## Cell cycle control protein (TMEM30A), Canis lupus [E2R2Z8]

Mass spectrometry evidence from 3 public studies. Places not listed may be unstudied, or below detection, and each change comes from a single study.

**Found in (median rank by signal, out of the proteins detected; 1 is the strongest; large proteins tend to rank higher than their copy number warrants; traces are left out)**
* endothelial colony-forming cells  #1200 of 7200 (1 study)

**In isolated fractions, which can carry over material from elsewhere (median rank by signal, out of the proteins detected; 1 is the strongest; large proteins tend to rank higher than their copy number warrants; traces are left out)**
* dog uterine stromal cells, extracellular vesicles  #610 of 2200 (1 study)

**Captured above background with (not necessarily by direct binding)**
* claudin 11 pull-down vs GFP alone — anti-GFP pull-downs from MDCK-C7 cells expressing tagged human claudins or GFP — 3-fold (n=4)
* claudin 14 pull-down vs GFP alone — anti-GFP pull-downs from MDCK-C7 cells expressing tagged human claudins or GFP — 6.7-fold (n=4)
* claudin 15 pull-down vs GFP alone — anti-GFP pull-downs from MDCK-C7 cells expressing tagged human claudins or GFP — 2.9-fold (n=4)
* claudin 18.1 pull-down vs GFP alone — anti-GFP pull-downs from MDCK-C7 cells expressing tagged human claudins or GFP — 2.1-fold (n=4); this study has 4 more such comparisons